YLR271W, Uncharacterized protein YLR271W in Saccharomyces cerevisiae

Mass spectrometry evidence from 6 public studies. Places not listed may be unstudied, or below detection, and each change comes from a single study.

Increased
  2 h glycerol at 37°C vs glucose, wild type, in Saccharomyces cerevisiae BY4741 cells: 1.8-fold (n=4)
  PSD1 overexpression import stress vs no stress, in whole-cell lysates of W303 yeast expressing V5-Pdr3: 2-fold (n=3)

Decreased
  2 h recovery vs YPE growth, wild type, in Saccharomyces cerevisiae cells: 1.7-fold (n=3)
  desiccated and rehydrated soluble fraction vs total lysate, in clarified lysate of Saccharomyces cerevisiae BY4742 cells from log-phase culture: 3.4-fold (n=3)

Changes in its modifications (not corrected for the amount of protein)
  S190 phosphorylation (Q06152): rim15 deletion vs wild type, both treated with rapamycin for 1 h, in Saccharomyces cerevisiae cells grown in synthetic dextrose complete medium: 2.6-fold lower (n=3)
  S210 phosphorylation (Q06152): nitrogen starvation vs exponential growth, wild type, in Saccharomyces cerevisiae wild-type cells grown in synthetic dextrose complete medium: 2.4-fold lower (n=6)
  S28 phosphorylation (Q06152): nitrogen starvation vs exponential growth, wild type, in Saccharomyces cerevisiae wild-type cells grown in synthetic dextrose complete medium: 3.6-fold lower (n=6)